**DG 16:0_26:1**

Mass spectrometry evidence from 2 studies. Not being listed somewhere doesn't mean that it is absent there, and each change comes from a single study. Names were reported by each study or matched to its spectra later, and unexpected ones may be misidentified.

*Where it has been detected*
- 22Rv1 cells (Homo sapiens): 1 study
- MIA PaCa-2 cells (Homo sapiens): 1 study
- PANC-1 cells (Homo sapiens): 1 study